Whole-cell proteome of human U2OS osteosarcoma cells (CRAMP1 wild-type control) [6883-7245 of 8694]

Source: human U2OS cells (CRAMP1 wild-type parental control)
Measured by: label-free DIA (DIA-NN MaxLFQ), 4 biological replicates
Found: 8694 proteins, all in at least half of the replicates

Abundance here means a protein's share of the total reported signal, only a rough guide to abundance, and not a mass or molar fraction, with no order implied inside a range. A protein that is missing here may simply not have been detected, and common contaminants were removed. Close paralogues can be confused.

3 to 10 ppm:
ABCG1
ABRAXAS1
ACAD11
ADAM19
AEBP1
AEN
AFF1
AFMID
AGAP1
ALDH1L1
ALKBH3
ALKBH4
ALPK1
AMOTL2
ANK3
ANKRD11
ANKRD12
ANKRD36B
ANKS3
ARAP2
ARHGEF26
ASB1
ASH1L
ASTE1
ATP11B
ATP2A3
ATP8B2
ATRX
AZI2
B4GALT3
BBS1
BBS9
BCAS4
BMAL1
BMP1
BMP2K
BORCS6
BPHL
BRF1
BRF2
BTBD10
C1GALT1C1
C1RL
CAAP1
CABIN1
CACHD1
CARD8
CASP4
CBR3
CCDC186
CCDC9
CDC42EP3
CDKN1C
CDYL
CEP120
CEP164
CEP95
CHD6
CHDH
CLDN1
COBL
COL1A2
CPE
CROCC
CRY1
CTF1
D2HGDH
DDX52
DDX60
DEF8
DGKQ
DGKZ
DHDDS
DIS3L
DLC1
DMWD
DNAAF4
DNAJC14
DOLK
DONSON
DPH7
DPP8
DTNB
DUSP16
EDEM3
EEIG2
EFCAB14
EGFL7
ELK1
EMB
EML1
EP400P1
EPC1
EPC2
EPHA5
ERCC1
ERCC5
EVI5
EXD2
EXO1
FAM234B
FAM89B
FANCB
FANCE
FAT4
FBXL20
FBXO45
FGD1
FGFR1
FHL3
FLRT2
FNIP1
FOLH1
FOXJ2
FRMD4A
FSTL1
FUOM
GEMIN6
GGNBP2
GLCCI1
GNPTAB
GPN2
GPR176
GPSM2
GRAMD1C
GSTO2
GUCY1A2
GXYLT2
HEATR5A
HECW2
HERC3
HOOK2
HOXB9
IFIT2
IFT70A
IMPACT
ITGA1
ITPKA
ITPR1
ITPR2
JAM2
JMJD4
JPH4
JRKL
JUN
KAT14
KCTD12
KCTD15
KCTD20
KDELR1
KDM2B
KDM6A
KIAA1191
KIF13A
KIF18B
KLC3
KLF5
LARGE1
LCOR
LNX2
LOX
LOXL1
LRFN1
LRRC23
LYSMD2
MACO1
MAGEA11
MAGEH1
MAGI1
MAK16
MAP3K6
MARCHF7
MAST4
MBIP
MBTD1
MCM10
MCRS1
METTL4
MEX3A
MGAT5
MIB1
MINDY3
MKRN2
MN1
MOCS1
MPV17
MSL2
MSRB2
MTCL1
MTMR10
MUS81
MUTYH
NAF1
NARF
NCKAP5L
NEK6
NEMP1
NFATC4
NGDN
NOP14
NOTCH1
NOTCH3
NRXN3
NSD1
NSMCE4A
NUDT14
OXNAD1
PACC1
PBX1
PCDHGC3
PCGF6
PCLO
PCNX3
PDE1C
PECR
PGM5
PHLDA1
PICK1
PIGW
PIK3AP1
PKIA
PKN3
PLCE1
PLEKHM1
PLPP1
PLXDC2
POC5
POLM
POMT2
POSTN
PPP1R13B
PPP2R5B
PRKCZ
PRMT2
PRR3
PSMC3IP
PTEN
PTGES3
PTPRU
PVALB
RAD51D
RADX
RAP2A
RAPGEF2
RASSF3
RBM15B
RDH10
REXO4
RIMOC1
RLIG1
RTN4R
RUNX2
RXYLT1
SAGE1
SAP30L
SAPCD2
SASH1
SCARA3
SDK1
SEMA3C
SETD2
SFRP1
SFT2D3
SGO2
SH3RF3
SLC11A2
SLC19A1
SLC25A21
SLC25A26
SLC2A6
SLC35D2
SLC38A10
SLFN12
SLU7
SNAP25
SOX12
SPEN
SPICE1
SPOP
SRCIN1
SRD5A3
STK11
STX2
SUMF1
SURF6
SUSD5
SYF2
SYN2
SYTL2
TAF12
TASOR
TASOR2
TBC1D16
TBC1D20
TBX3
TCEANC2
TDRD3
TFAP4
TGDS
THUMPD2
TINAGL1
TMEM126B
TMEM129
TMEM219
TMEM242
TMEM63C
TMEM94
TMUB2
TNFAIP8
TNRC6C
TRAK2
TRIM2
TRIM38
TRIM62
TRMT12
TRMT2B
TRO
TRPV4
TSHZ3
TTC13
TXNDC16
UBE2B
UBE2Q2
UBN1
UNKL
UPF3A
USP35
USP38
UST
VAMP8
VEZT
WASHC2C
WDR37
WDR53
WHR1
YAE1
ZCCHC9
ZCRB1
ZDHHC2
ZEB1
ZFHX2
ZFP3
ZFPM1
ZFY/ZFX
ZGRF1
ZNF143
ZNF219
ZNF358
ZNF507
ZNF526
ZNF532
ZNF639
ZNF646
ZNF691
ZNF696
ZNF7
ZNF703
ZNF813
ZNF865
ZRANB3
ZSCAN21
ZSWIM6
ZZZ3